## Pseudomonas aeruginosa Uridylate kinase (pyrH)

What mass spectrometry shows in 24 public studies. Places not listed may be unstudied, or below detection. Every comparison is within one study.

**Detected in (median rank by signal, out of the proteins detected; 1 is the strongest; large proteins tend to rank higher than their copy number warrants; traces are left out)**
cultured cells (Pseudomonas aeruginosa with Pseudomonas phage phiKZ)	no. 350 of 3000 (2 studies, 250 to 440)
intracellular in epithelial cells (Pseudomonas aeruginosa with Homo sapiens)	no. 480 of 4200 (1 study)
cultured cells (Pseudomonas aeruginosa with Pseudomonas phage WCHPA-P1)	no. 460 of 3400 (1 study)
cultured cells	no. 520 of 2600 (20 studies, middle half 390 to 690)

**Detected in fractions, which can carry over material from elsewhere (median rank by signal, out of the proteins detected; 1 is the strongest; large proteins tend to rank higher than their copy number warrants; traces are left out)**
cultured cells, soluble fraction	no. 340 of 2200 (1 study)
cultured cells, membranes	no. 880 of 3600 (1 study)

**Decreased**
oxaborole-resistant mutant 7 vs wild type — Pseudomonas aeruginosa cultured in LB medium to early stationary phase — 1.7× (n=4)